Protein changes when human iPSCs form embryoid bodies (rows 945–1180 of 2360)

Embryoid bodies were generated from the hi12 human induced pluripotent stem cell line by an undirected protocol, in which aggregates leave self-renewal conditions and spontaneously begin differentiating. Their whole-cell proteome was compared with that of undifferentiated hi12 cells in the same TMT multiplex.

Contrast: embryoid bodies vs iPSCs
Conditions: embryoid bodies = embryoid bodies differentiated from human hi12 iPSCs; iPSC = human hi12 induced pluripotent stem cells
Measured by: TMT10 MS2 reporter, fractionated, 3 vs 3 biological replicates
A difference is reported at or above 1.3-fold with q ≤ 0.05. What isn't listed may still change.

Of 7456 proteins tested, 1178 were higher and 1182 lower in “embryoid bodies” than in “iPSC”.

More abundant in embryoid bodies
Partitioning defective 6 homolog gamma (PARD6G) [Q9BYG4]: 1.7x, 3/3 agree, q=0.01; Tetratricopeptide repeat protein 33 (TTC33) [Q6PID6]: 1.7x, 3/3 agree, q=0.001; Cdc42 effector protein 1 (CDC42EP1) [Q00587]: 1.7x, 3/3 agree, q=0.0006; Carbonic anhydrase 14 (CA14) [Q9ULX7]: 1.7x, 3/3 agree, q=0.002; Proto-oncogene Wnt-3 (WNT3) [P56703]: 1.7x, 3/3 agree, q=0.0003; Microtubule-associated protein 1A (MAP1A) [P78559]: 1.7x, 3/3 agree, q=5e-05; Peroxisomal acyl-coenzyme A oxidase 3 (ACOX3) [O15254]: 1.7x, 3/3 agree, q=0.03; Band 4.1-like protein 5 (EPB41L5) [Q9HCM4]: 1.7x, 3/3 agree, q=0.0002; Ankyrin repeat domain-containing protein 16 (ANKRD16) [Q6P6B7]: 1.7x, 3/3 agree, q=0.005; Septin-8 (SEPTIN8) [Q92599]: 1.7x, 3/3 agree, q=0.0008; Bone marrow stromal antigen 2 (BST2) [Q10589]: 1.7x, 3/3 agree, q=0.001; DNA-binding protein inhibitor ID-3 (ID3) [Q02535]: 1.7x, 3/3 agree, q=0.0008; LIM domain-binding protein 1 (LDB1) [Q86U70]: 1.7x, 3/3 agree, q=0.001; Leucine zipper transcription factor-like protein 1 (LZTFL1) [Q9NQ48]: 1.7x, 3/3 agree, q=2e-05; AP-5 complex subunit mu-1 (AP5M1) [Q9H0R1]: 1.7x, 3/3 agree, q=0.001; Dynamin-1 (DNM1) [A0A0D9SFE4]: 1.7x, 3/3 agree, q=0.004; ADP-ribosylation factor-like protein 2-binding protein (ARL2BP) [Q9Y2Y0]: 1.7x, 3/3 agree, q=0.007.
PDZ and LIM domain protein 7 (PDLIM7) [Q9NR12]: 1.7x, 3/3 agree, q=3e-05; Neuromodulin (GAP43) [P17677]: 1.7x, 3/3 agree, q=3e-05; Histone H1.5 (H1-5) [P16401]: 1.7x, 3/3 agree, q=0.0009; Collagen alpha-2(IV) chain (COL4A2) [P08572]: 1.7x, 3/3 agree, q=5e-05; Radixin (RDX) [P35241]: 1.7x, 3/3 agree, q=2e-05; UPF0606 protein KIAA1549 (KIAA1549) [Q9HCM3]: 1.7x, 3/3 agree, q=0.03; Dual specificity protein phosphatase 3 (DUSP3) [P51452]: 1.7x, 3/3 agree, q=0.005; Fascin (FSCN1) [Q16658]: 1.7x, 3/3 agree, q=7e-05; Ankyrin-2 (ANK2) [Q01484]: 1.7x, 3/3 agree, q=0.006; Protein diaphanous homolog 2 (DIAPH2) [O60879]: 1.7x, 3/3 agree, q=0.0001; Nuclear mitotic apparatus protein 1 (NUMA1) [Q14980]: 1.7x, 3/3 agree, q=2e-05; Galactosylgalactosylxylosylprotein 3-beta-glucuronosyltransferase 3 (B3GAT3) [O94766]: 1.7x, 3/3 agree, q=0.0002; Histone H2B type F-S (H2BC12L/H2BC12) [P57053]: 1.7x, 3/3 agree, q=0.002; CCN family member 2 (CCN2) [P29279]: 1.7x, 3/3 agree, q=4e-05; SH3 domain-binding glutamic acid-rich-like protein 3 (SH3BGRL3) [Q9H299]: 1.7x, 3/3 agree, q=0.0001; UDP-glucose 6-dehydrogenase (UGDH) [O60701]: 1.7x, 3/3 agree, q=5e-06; Ribosome quality control complex subunit TCF25 (TCF25) [Q9BQ70]: 1.7x, 3/3 agree, q=8e-05.
Cell surface hyaluronidase CEMIP2 (CEMIP2) [Q9UHN6]: 1.7x, 3/3 agree, q=8e-05; Transcriptional repressor p66-beta (GATAD2B) [Q8WXI9]: 1.7x, 3/3 agree, q=0.001; Nuclear factor NF-kappa-B p100 subunit (NFKB2) [Q00653]: 1.7x, 3/3 agree, q=0.003; Heterogeneous nuclear ribonucleoprotein H2 (HNRNPH2) [P55795]: 1.7x, 3/3 agree, q=2e-05; Band 4.1-like protein 3 (EPB41L3) [Q9Y2J2]: 1.7x, 3/3 agree, q=6e-05; Procollagen galactosyltransferase 1 (COLGALT1) [Q8NBJ5]: 1.7x, 3/3 agree, q=2e-05; Apoptosis-stimulating of p53 protein 2 (TP53BP2) [Q13625]: 1.7x, 3/3 agree, q=6e-06; RING finger protein unkempt homolog (UNK) [Q9C0B0]: 1.7x, 3/3 agree, q=8e-05; Proline-serine-threonine phosphatase-interacting protein 2 (PSTPIP2) [Q9H939]: 1.7x, 3/3 agree, q=0.01; Neurofilament light polypeptide (NEFL) [P07196]: 1.7x, 3/3 agree, q=0.02; Coiled-coil domain-containing protein 92 (CCDC92) [Q53HC0]: 1.7x, 3/3 agree, q=0.002; PHD finger protein 10 (PHF10) [Q8WUB8]: 1.7x, 3/3 agree, q=0.0009; Pleckstrin homology-like domain family A member 2 (PHLDA2) [Q53GA4]: 1.7x, 3/3 agree, q=0.009; Polycomb complex protein BMI-1 (BMI1) [P35226]: 1.7x, 3/3 agree, q=0.0003; Thrombospondin-3 (THBS3) [P49746]: 1.7x, 3/3 agree, q=0.006; Coiled-coil domain-containing protein 22 (CCDC22) [O60826]: 1.7x, 3/3 agree, q=0.0002; Zinc finger protein 618 (ZNF618) [Q5T7W0]: 1.7x, 3/3 agree, q=0.004.
Hepatoma-derived growth factor (HDGF) [P51858]: 1.7x, 3/3 agree, q=2e-05; Ras-related protein Rab-4B (RAB4B) [P61018]: 1.7x, 3/3 agree, q=0.01; Stromal membrane-associated protein 2 (SMAP2) [Q8WU79]: 1.7x, 3/3 agree, q=0.003; CGG triplet repeat-binding protein 1 (CGGBP1) [Q9UFW8]: 1.7x, 3/3 agree, q=0.0007; Bis(5'-adenosyl)-triphosphatase ENPP4 (ENPP4) [Q9Y6X5]: 1.7x, 3/3 agree, q=0.005; PDZ and LIM domain protein 4 (PDLIM4) [P50479]: 1.7x, 3/3 agree, q=0.0005; Sphingomyelin phosphodiesterase 2 (SMPD2) [O60906]: 1.7x, 3/3 agree, q=0.03; Ankyrin repeat domain-containing protein 54 (ANKRD54) [Q6NXT1]: 1.6x, 3/3 agree, q=0.003; Protein cereblon (CRBN) [Q96SW2]: 1.6x, 3/3 agree, q=0.0001; Intraflagellar transport protein 57 homolog (IFT57) [Q9NWB7]: 1.6x, 3/3 agree, q=0.003; NGFI-A-binding protein 1 (NAB1) [Q13506]: 1.6x, 3/3 agree, q=0.01; Ras-related protein Rab-2B (RAB2B) [Q8WUD1]: 1.6x, 3/3 agree, q=0.005; Putative RNA-binding protein 15B (RBM15B) [Q8NDT2]: 1.6x, 3/3 agree, q=0.0003; Peptidyl-tRNA hydrolase (PTRH1) [Q86Y79]: 1.6x, 3/3 agree, q=0.02; Cyclin-T1 (CCNT1) [O60563]: 1.6x, 3/3 agree, q=0.003; Pyridoxal phosphate homeostasis protein (PLPBP) [O94903]: 1.6x, 3/3 agree, q=0.0002; Sentrin-specific protease 1 (SENP1) [Q9P0U3]: 1.6x, 3/3 agree, q=0.001.
cAMP-dependent protein kinase catalytic subunit alpha (PRKACA) [P17612]: 1.6x, 3/3 agree, q=0.0002; Arpin (ARPIN) [Q7Z6K5]: 1.6x, 3/3 agree, q=0.0005; Glycylpeptide N-tetradecanoyltransferase 2 (NMT2) [O60551]: 1.6x, 3/3 agree, q=0.009; Leucyl-cystinyl aminopeptidase (LNPEP) [Q9UIQ6]: 1.6x, 3/3 agree, q=0.0008; Transmembrane protein 263 (TMEM263) [Q8WUH6]: 1.6x, 3/3 agree, q=0.006; Inactive hydroxysteroid dehydrogenase-like protein 1 (HSDL1) [Q3SXM5]: 1.6x, 3/3 agree, q=0.002; REST corepressor 3 (RCOR3) [Q9P2K3]: 1.6x, 3/3 agree, q=0.0008; Tyrosine-protein kinase Fer (FER) [P16591]: 1.6x, 3/3 agree, q=0.005; Catenin beta-1 (CTNNB1) [P35222]: 1.6x, 3/3 agree, q=0.0003; Septin-11 (SEPTIN11) [Q9NVA2]: 1.6x, 3/3 agree, q=4e-05; DnaJ homolog subfamily C member 9 (DNAJC9) [Q8WXX5]: 1.6x, 3/3 agree, q=0.0009; Cadherin-13 (CDH13) [P55290]: 1.6x, 3/3 agree, q=0.01; Methylmalonate-semialdehyde/malonate-semialdehyde dehydrogenase [acylating], mitochondrial (ALDH6A1) [Q02252]: 1.6x, 3/3 agree, q=0.0002; Gephyrin (GPHN) [Q9NQX3]: 1.6x, 3/3 agree, q=5e-05; EVI5-like protein (EVI5L) [Q96CN4]: 1.6x, 3/3 agree, q=0.008; Transcription factor SOX-3 (SOX3) [P41225]: 1.6x, 3/3 agree, q=0.0003; Zinc finger protein with KRAB and SCAN domains 8 (ZKSCAN8) [Q15776]: 1.6x, 3/3 agree, q=0.002.
Craniofacial development protein 1 (CFDP1) [Q9UEE9]: 1.6x, 3/3 agree, q=0.0002; Dolichyl-diphosphooligosaccharide--protein glycosyltransferase subunit TUSC3 (TUSC3) [Q13454]: 1.6x, 3/3 agree, q=0.0007; Beta-centractin (ACTR1B) [P42025]: 1.6x, 3/3 agree, q=0.002; FHF complex subunit HOOK-interacting protein 2B (FHIP2B) [Q86V87]: 1.6x, 3/3 agree, q=0.0009; Cytotoxic granule associated RNA binding protein TIA1 (TIA1) [P31483]: 1.6x, 3/3 agree, q=0.003; High mobility group protein 20A (HMG20A) [Q9NP66]: 1.6x, 3/3 agree, q=9e-05; Glutamate receptor-interacting protein 1 (GRIP1) [Q9Y3R0]: 1.6x, 3/3 agree, q=0.001; Trimeric intracellular cation channel type B (TMEM38B) [Q9NVV0]: 1.6x, 3/3 agree, q=0.0008; Histone deacetylase complex subunit SAP30L (SAP30L) [Q9HAJ7]: 1.6x, 3/3 agree, q=0.0001; Histone H2AX (H2AX) [P16104]: 1.6x, 3/3 agree, q=0.0002; Lymphokine-activated killer T-cell-originated protein kinase (PBK) [Q96KB5]: 1.6x, 3/3 agree, q=0.001; Transcription factor SOX-11 (SOX11) [P35716]: 1.6x, 3/3 agree, q=0.0004; Prefoldin subunit 5 (PFDN5) [Q99471]: 1.6x, 3/3 agree, q=0.004; Lamin-B2 (LMNB2) [Q03252]: 1.6x, 3/3 agree, q=1e-05; Aldehyde dehydrogenase, mitochondrial (ALDH2) [P05091]: 1.6x, 3/3 agree, q=0.0002; WD repeat-containing protein 19 (WDR19) [Q8NEZ3]: 1.6x, 3/3 agree, q=0.008; Plexin-D1 (PLXND1) [Q9Y4D7]: 1.6x, 3/3 agree, q=0.03.
Rho-related BTB domain-containing protein 3 (RHOBTB3) [O94955]: 1.6x, 3/3 agree, q=0.04; Transmembrane protein 120A (TMEM120A) [Q9BXJ8]: 1.6x, 3/3 agree, q=0.003; Glutamate-rich protein 5 (ERICH5) [Q6P6B1]: 1.6x, 3/3 agree, q=0.007; Endoplasmic reticulum junction formation protein lunapark (LNPK) [Q9C0E8]: 1.6x, 3/3 agree, q=0.0008; Endoplasmic reticulum aminopeptidase 1 (ERAP1) [Q9NZ08]: 1.6x, 3/3 agree, q=0.0003; RELT-like protein 1 (RELL1) [Q8IUW5]: 1.6x, 3/3 agree, q=0.004; Adenosine deaminase (ADA) [P00813]: 1.6x, 3/3 agree, q=0.0001; Kinesin light chain 1 (KLC1) [Q07866]: 1.6x, 3/3 agree, q=0.005; Tyrosine-protein phosphatase non-receptor type 13 (PTPN13) [Q12923]: 1.6x, 3/3 agree, q=6e-05; Collagen alpha-2(I) chain (COL1A2) [P08123]: 1.6x, 3/3 agree, q=0.0002; Desmin (DES) [P17661]: 1.6x, 3/3 agree, q=0.009; G/T mismatch-specific thymine DNA glycosylase (TDG) [Q13569]: 1.6x, 3/3 agree, q=0.0009; Rho GTPase-activating protein 10 (ARHGAP10) [A1A4S6]: 1.6x, 3/3 agree, q=0.005; Calpastatin (CAST) [A0A0C4DGB5]: 1.6x, 3/3 agree, q=0.0001; Neural cell adhesion molecule L1 (L1CAM) [P32004]: 1.6x, 3/3 agree, q=0.001; Neurabin-2 (PPP1R9B) [Q96SB3]: 1.6x, 3/3 agree, q=8e-05.

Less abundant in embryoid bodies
Nucleoplasmin-3 (NPM3) [O75607]: 1.6x, 3/3 agree, q=0.0006; 1-acyl-sn-glycerol-3-phosphate acyltransferase epsilon (AGPAT5) [Q9NUQ2]: 1.6x, 3/3 agree, q=0.0001; Palmitoyltransferase ZDHHC20 (ZDHHC20) [Q5W0Z9]: 1.6x, 3/3 agree, q=0.0005; Kinesin-like protein KIF2C (KIF2C) [Q99661]: 1.6x, 3/3 agree, q=1e-05; Tumor necrosis factor receptor superfamily member 5 (CD40) [P25942]: 1.6x, 3/3 agree, q=0.0007; Deubiquitinase OTUD6B (OTUD6B) [Q8N6M0]: 1.6x, 3/3 agree, q=0.006; Growth/differentiation factor 15 (GDF15) [Q99988]: 1.6x, 3/3 agree, q=0.01; Calcium-dependent secretion activator 1 (CADPS) [Q9ULU8]: 1.6x, 3/3 agree, q=0.0006; Sperm-associated antigen 5 (SPAG5) [Q96R06]: 1.6x, 3/3 agree, q=2e-05; Zinc finger C4H2 domain-containing protein (ZC4H2) [Q9NQZ6]: 1.6x, 3/3 agree, q=6e-05; Kinesin heavy chain isoform 5A (KIF5A) [Q12840]: 1.6x, 3/3 agree, q=0.0002; Syndecan-4 (SDC4) [P31431]: 1.6x, 3/3 agree, q=0.003; Tumor necrosis factor receptor superfamily member 10A (TNFRSF10A) [O00220]: 1.6x, 3/3 agree, q=0.0003; Tetratricopeptide repeat protein 9A (TTC9) [Q92623]: 1.6x, 3/3 agree, q=0.01; Myosin-11 (MYH11) [P35749]: 1.6x, 3/3 agree, q=0.008; Acyl-coenzyme A thioesterase 13 (ACOT13) [Q9NPJ3]: 1.6x, 3/3 agree, q=0.0005; Matrix metalloproteinase-15 (MMP15) [P51511]: 1.6x, 3/3 agree, q=0.0001; ETS translocation variant 1 (ETV1/ETV5/ETV4) [P50549]: 1.6x, 3/3 agree, q=0.0005; Arfaptin-1 (ARFIP1) [P53367]: 1.6x, 3/3 agree, q=0.02; Bifunctional methylenetetrahydrofolate dehydrogenase/cyclohydrolase, mitochondrial (MTHFD2) [P13995]: 1.6x, 3/3 agree, q=5e-05; Denticleless protein homolog (DTL) [Q9NZJ0]: 1.6x, 3/3 agree, q=0.001; Mitotic checkpoint serine/threonine-protein kinase BUB1 beta (BUB1B) [O60566]: 1.6x, 3/3 agree, q=1e-05; Protein UXT (UXT) [Q9UBK9]: 1.6x, 3/3 agree, q=0.009; Ras-related protein R-Ras2 (RRAS2) [P62070]: 1.6x, 3/3 agree, q=3e-05; Small ribosomal subunit protein mS22 (MRPS22) [P82650]: 1.6x, 3/3 agree, q=5e-05.
DNA-directed RNA polymerase, mitochondrial (POLRMT) [O00411]: 1.6x, 3/3 agree, q=0.0001; Inactive rhomboid protein 2 (RHBDF2) [Q6PJF5]: 1.6x, 3/3 agree, q=0.004; Zinc finger protein 649 (ZNF649) [Q9BS31]: 1.6x, 3/3 agree, q=0.0002; Electrogenic aspartate/glutamate antiporter SLC25A12, mitochondrial (SLC25A12) [O75746]: 1.6x, 3/3 agree, q=0.002; EEF1A lysine methyltransferase 4 (EEF1AKMT4/EEF1AKMT4-ECE2) [P0DPD7]: 1.6x, 3/3 agree, q=0.003; Sodium/hydrogen exchanger 7 (SLC9A7) [Q96T83]: 1.6x, 3/3 agree, q=0.005; Arf-GAP with Rho-GAP domain, ANK repeat and PH domain-containing protein 1 (ARAP1) [Q96P48]: 1.6x, 3/3 agree, q=2e-05; Zinc finger and BTB domain-containing protein 44 (ZBTB44) [Q8NCP5]: 1.6x, 3/3 agree, q=0.03; General vesicular transport factor p115 (USO1) [O60763]: 1.6x, 3/3 agree, q=7e-06; Capping protein, Arp2/3 and myosin-I linker protein 2 (CARMIL2) [Q6F5E8]: 1.6x, 3/3 agree, q=0.0003; MAGUK p55 subfamily member 7 (MPP7) [Q5T2T1]: 1.6x, 3/3 agree, q=0.005; PDZ and LIM domain protein 1 (PDLIM1) [O00151]: 1.6x, 3/3 agree, q=1e-05; Pyrroline-5-carboxylate reductase 2 (PYCR2) [Q96C36]: 1.6x, 3/3 agree, q=5e-05; RNA exonuclease 1 homolog (REXO1) [Q8N1G1]: 1.6x, 3/3 agree, q=0.05; Protein ecdysoneless homolog (ECD) [O95905]: 1.6x, 3/3 agree, q=0.0005; Glutamine--fructose-6-phosphate aminotransferase [isomerizing] 1 (GFPT1) [Q06210]: 1.6x, 3/3 agree, q=0.0009; Protein kinase C and casein kinase substrate in neurons protein 3 (PACSIN3) [Q9UKS6]: 1.6x, 3/3 agree, q=4e-05; WD repeat-containing protein 75 (WDR75) [Q8IWA0]: 1.6x, 3/3 agree, q=0.001; PWWP domain-containing protein 2A (PWWP2A) [Q96N64]: 1.6x, 3/3 agree, q=0.0002; Ankyrin-3 (ANK3) [Q12955]: 1.6x, 3/3 agree, q=3e-05; Protein flightless-1 homolog (FLII) [Q13045]: 1.6x, 3/3 agree, q=0.0001; Choline/ethanolamine transporter FLVCR1 (FLVCR1) [Q9Y5Y0]: 1.6x, 3/3 agree, q=0.0002; DnaJ homolog subfamily B member 6 (DNAJB6) [O75190]: 1.6x, 3/3 agree, q=0.001; Guanine nucleotide-binding protein G(o) subunit alpha (GNAO1) [P09471]: 1.6x, 3/3 agree, q=0.0002; Ras-related protein Rab-25 (RAB25) [P57735]: 1.6x, 3/3 agree, q=0.005.
Cysteine--tRNA ligase, cytoplasmic (CARS1) [P49589]: 1.6x, 3/3 agree, q=1e-05; Isocitrate dehydrogenase [NADP] cytoplasmic (IDH1) [O75874]: 1.6x, 3/3 agree, q=2e-05; Cystathionine beta-synthase (CBS) [P35520]: 1.6x, 3/3 agree, q=9e-06; Tyrosine-protein kinase Lyn (LYN) [P07948]: 1.6x, 3/3 agree, q=4e-05; HEAT repeat-containing protein 5A (HEATR5A) [Q86XA9]: 1.6x, 3/3 agree, q=0.0006; Cytochrome c oxidase assembly protein COX16 homolog, mitochondrial (COX16/SYNJ2BP) [Q9P0S2]: 1.6x, 3/3 agree, q=8e-05; La-related protein 1 (LARP1) [Q6PKG0]: 1.6x, 3/3 agree, q=2e-05; Membrane-associated guanylate kinase, WW and PDZ domain-containing protein 1 (MAGI1) [Q96QZ7]: 1.6x, 3/3 agree, q=2e-05; Sigma intracellular receptor 2 (TMEM97) [Q5BJF2]: 1.6x, 3/3 agree, q=0.003; F-BAR domain only protein 2 (FCHO2) [Q0JRZ9]: 1.6x, 3/3 agree, q=0.0007; Ubiquitin-conjugating enzyme E2 S (UBE2S) [Q16763]: 1.6x, 3/3 agree, q=0.0004; Gem-associated protein 5 (GEMIN5) [Q8TEQ6]: 1.6x, 3/3 agree, q=4e-05; Serum response factor-binding protein 1 (SRFBP1) [Q8NEF9]: 1.6x, 3/3 agree, q=6e-05; Tetraspanin-4 (TSPAN4) [O14817]: 1.6x, 3/3 agree, q=0.001; Importin subunit alpha-1 (KPNA2) [P52292]: 1.6x, 3/3 agree, q=0.0002; G2/mitotic-specific cyclin-B2 (CCNB2) [O95067]: 1.6x, 3/3 agree, q=0.0001; Protein diaphanous homolog 3 (DIAPH3) [Q9NSV4]: 1.6x, 3/3 agree, q=4e-05; Alanine aminotransferase 2 (GPT2) [Q8TD30]: 1.6x, 3/3 agree, q=2e-05; DNA replication ATP-dependent helicase/nuclease DNA2 (DNA2) [P51530]: 1.6x, 3/3 agree, q=0.002; Sodium-dependent multivitamin transporter (SLC5A6) [Q9Y289]: 1.6x, 3/3 agree, q=0.002; Sodium-coupled neutral amino acid symporter 1 (SLC38A1) [Q9H2H9]: 1.6x, 3/3 agree, q=0.001; Complement factor I (CFI) [P05156]: 1.6x, 3/3 agree, q=0.007; Dystrobrevin beta (DTNB) [O60941]: 1.6x, 3/3 agree, q=0.04; Signal transducer and activator of transcription 3 (STAT3) [P40763]: 1.6x, 3/3 agree, q=6e-05; Dermatan-sulfate epimerase (DSE) [Q9UL01]: 1.6x, 3/3 agree, q=0.002.
Inner nuclear membrane protein Man1 (LEMD3) [Q9Y2U8]: 1.6x, 3/3 agree, q=2e-05; EH domain-containing protein 4 (EHD4) [Q9H223]: 1.6x, 3/3 agree, q=0.0002; Protein kintoun (DNAAF2) [Q9NVR5]: 1.6x, 3/3 agree, q=4e-05; Ergosterol biosynthetic protein 28 homolog (ERG28) [Q9UKR5]: 1.6x, 3/3 agree, q=0.008; N-alpha-acetyltransferase 16, NatA auxiliary subunit (NAA16) [Q6N069]: 1.6x, 3/3 agree, q=0.002; Neurobeachin-like protein 2 (NBEAL2) [Q6ZNJ1]: 1.6x, 3/3 agree, q=0.0009; Nucleic acid dioxygenase ALKBH1 (ALKBH1) [Q13686]: 1.6x, 3/3 agree, q=0.02; Proteasome adapter and scaffold protein ECM29 (ECPAS) [Q5VYK3]: 1.6x, 3/3 agree, q=3e-05; Ubiquitin carboxyl-terminal hydrolase 32 (USP32) [Q8NFA0]: 1.6x, 3/3 agree, q=0.0001; ORM1-like protein 3 (ORMDL3) [Q8N138]: 1.6x, 3/3 agree, q=0.004; SWI/SNF-related matrix-associated actin-dependent regulator of chromatin subfamily A member 2 (SMARCA2) [P51531]: 1.6x, 3/3 agree, q=0.01; Catechol O-methyltransferase domain-containing protein 1 (COMTD1) [Q86VU5]: 1.6x, 3/3 agree, q=0.0008; Microtubule nucleation factor SSNA1 (SSNA1) [O43805]: 1.6x, 3/3 agree, q=0.001; Serine/threonine-protein kinase STK11 (STK11) [Q15831]: 1.6x, 3/3 agree, q=0.005; Diphosphomevalonate decarboxylase (MVD) [P53602]: 1.6x, 3/3 agree, q=0.0006; DNA-directed RNA polymerase I subunit RPA2 (POLR1B) [Q9H9Y6]: 1.6x, 3/3 agree, q=6e-05; Isocitrate dehydrogenase [NAD] subunit alpha, mitochondrial (IDH3A) [P50213]: 1.6x, 3/3 agree, q=6e-05; Translation initiation factor eIF2 assembly protein (CDC123) [O75794]: 1.6x, 3/3 agree, q=0.0002; 2-hydroxyacyl-CoA lyase 1 (HACL1) [Q9UJ83]: 1.6x, 3/3 agree, q=4e-05; DmX-like protein 1 (DMXL1) [Q9Y485]: 1.6x, 3/3 agree, q=6e-05; SHC SH2 domain-binding protein 1 (SHCBP1) [Q8NEM2]: 1.6x, 3/3 agree, q=0.004; Arf-GAP with Rho-GAP domain, ANK repeat and PH domain-containing protein 3 (ARAP3) [Q8WWN8]: 1.6x, 3/3 agree, q=0.001; Unconventional myosin-Vc (MYO5C) [Q9NQX4]: 1.6x, 3/3 agree, q=0.002; AN1-type zinc finger protein 6 (ZFAND6) [Q6FIF0]: 1.6x, 3/3 agree, q=0.0009; S-methyl-5'-thioadenosine phosphorylase (MTAP) [Q13126]: 1.6x, 3/3 agree, q=4e-05.
Zinc finger HIT domain-containing protein 3 (ZNHIT3) [Q15649]: 1.6x, 3/3 agree, q=0.0006; V-type proton ATPase subunit C 1 (ATP6V1C1) [P21283]: 1.6x, 3/3 agree, q=2e-05; Mitochondrial tRNA methylthiotransferase CDK5RAP1 (CDK5RAP1) [Q96SZ6]: 1.6x, 3/3 agree, q=0.0002; Noelin-2 (OLFM2) [O95897]: 1.6x, 3/3 agree, q=0.002; Kinesin-like protein KIF20B (KIF20B) [Q96Q89]: 1.6x, 3/3 agree, q=2e-05; Genetic suppressor element 1 (GSE1) [Q14687]: 1.6x, 3/3 agree, q=0.0009; Cytochrome b-c1 complex subunit 7 (UQCRB) [P14927]: 1.6x, 3/3 agree, q=5e-05; E3 ubiquitin-protein ligase HECTD1 (HECTD1) [Q9ULT8]: 1.6x, 3/3 agree, q=2e-05; Endoplasmic reticulum membrane sensor NFE2L1 (NFE2L1) [Q14494]: 1.6x, 3/3 agree, q=0.002; Zinc finger protein 106 (ZNF106) [Q9H2Y7]: 1.6x, 3/3 agree, q=9e-05; Protein PALS2 (PALS2) [Q9NZW5]: 1.6x, 3/3 agree, q=3e-05; Glycoprotein-N-acetylgalactosamine 3-beta-galactosyltransferase 1 (C1GALT1) [Q9NS00]: 1.6x, 3/3 agree, q=0.0003; Zinc finger protein AEBP2 (AEBP2) [Q6ZN18]: 1.6x, 3/3 agree, q=0.01; Serine/threonine-protein phosphatase 6 regulatory ankyrin repeat subunit A (ANKRD28) [O15084]: 1.6x, 3/3 agree, q=0.001; Serine/threonine-protein phosphatase 6 regulatory ankyrin repeat subunit C (ANKRD52) [Q8NB46]: 1.6x, 3/3 agree, q=0.03; High affinity cationic amino acid transporter 1 (SLC7A1) [P30825]: 1.6x, 3/3 agree, q=0.0003; Protein phosphatase 1H (PPM1H) [Q9ULR3]: 1.6x, 3/3 agree, q=0.007; Glycine dehydrogenase (decarboxylating), mitochondrial (GLDC) [P23378]: 1.5x, 3/3 agree, q=4e-05.